== FAD2, Fad2p, Candida albicans [Q59WT3] ==

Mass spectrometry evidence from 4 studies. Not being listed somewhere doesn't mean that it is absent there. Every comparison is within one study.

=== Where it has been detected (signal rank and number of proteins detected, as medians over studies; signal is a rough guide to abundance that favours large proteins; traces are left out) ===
  cultured cells [no. 1000 of 3600 (3 studies, 520 to 2100)]
  bone marrow-derived macrophages (Mus musculus with Candida albicans) [no. 4400 of 9300 (1 study)]

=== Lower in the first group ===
  Spider medium vs YNB minimal medium, in Candida albicans SC5314 cells: 3.2-fold (n=4)